Homo sapiens UNC93-like protein MFSD11 (MFSD11) [O43934]

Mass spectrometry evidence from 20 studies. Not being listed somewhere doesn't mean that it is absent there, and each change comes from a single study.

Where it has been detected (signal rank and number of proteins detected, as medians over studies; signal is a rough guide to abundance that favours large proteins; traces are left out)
U-87 MG cells: no. 1700 of 2500 (1 study)
skin organoid epidermis: no. 3000 of 7100 (1 study)
SEM cells: no. 3900 of 8100 (1 study)
proximal tubular epithelial cells: no. 3900 of 6400 (1 study)
HAP1 cells: no. 4500 of 7100 (1 study)
valve interstitial cells: no. 5300 of 7600 (1 study)
foreskin fibroblasts: no. 6000 of 9000 (1 study)

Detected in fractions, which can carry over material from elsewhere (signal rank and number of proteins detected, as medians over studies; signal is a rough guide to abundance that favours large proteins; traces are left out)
ARPE-19 cells, late endosomes: no. 560 of 2400 (1 study)
neuroblastoma xenograft, plasma membrane: no. 1300 of 4400 (1 study)

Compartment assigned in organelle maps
lysosome: iNeurons

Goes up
Torin plus ATR inhibitor vs Torin alone — cultured human cells (FamC set) — 1.4x (n=4)
elesclomol with CuCl2 vs vehicle (DMSO) — human HT-1080 fibrosarcoma cells — 1.4x (n=3)
replicative senescent vs proliferative — NP-40-soluble fraction of human IMR90 lung fibroblasts — 1.6x (n=4)
replicative senescent vs proliferative, both ATP-supplemented — NP-40-soluble fraction of human IMR90 lung fibroblasts — 1.8x (n=4)
Ngn2-induced neurons (18 days) vs hiPSCs — human hiPSC-derived Ngn2-induced neurons vs human hiPSCs — 3.8x (n=2)
LIN28A overexpression vs empty vector — human K562 cells stably transduced with a lentiviral vector — 1.3x (n=3)
differentiation day 3 (72 h) vs proliferating myoblasts (day -1) — immortalized human KM155C25 skeletal muscle satellite cells — 1.3x (n=3)
2% DMSO vs N2B27 medium without DMSO — human naive pluripotent stem cells differentiated in 2D culture toward trophectoderm — 2x

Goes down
EBV infection (2 days) vs uninfected — primary B cells isolated from human peripheral blood and cultured — 1.6x (n=3)
EBV infection (4 days) vs uninfected — primary B cells isolated from human peripheral blood and cultured — 2.1x (n=3)
EBV infection (7 days) vs uninfected — primary B cells isolated from human peripheral blood and cultured — 2.1x (n=3)
EBV infection (14 days) vs uninfected — primary B cells isolated from human peripheral blood and cultured — 1.7x (n=3)
rosiglitazone vs DMSO (8 days) — in vitro differentiated human SGBS adipocytes — 1.7x (n=3)
10 µM TCBPA vs DMSO (8 days) — in vitro differentiated human SGBS adipocytes — 1.5x (n=4)

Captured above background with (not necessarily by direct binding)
wild-type envelope pull-down vs control pull-down — anti-FLAG pull-downs from human HaCaT keratinocytes expressing FLAG-tagged dengue virus envelope protein — quantified only in HaCaT WT E (n=3)
E273T envelope pull-down vs control pull-down — anti-FLAG pull-downs from human HaCaT keratinocytes expressing FLAG-tagged dengue virus envelope protein — quantified only in HaCaT E273T (n=3)
wild-type envelope pull-down vs control pull-down — anti-FLAG pull-downs from human Huh7 cells expressing FLAG-tagged dengue virus envelope protein — quantified only in Huh7 WT E (n=3)
E273T envelope pull-down vs control pull-down — anti-FLAG pull-downs from human Huh7 cells expressing FLAG-tagged dengue virus envelope protein — quantified only in Huh7 E273T (n=3)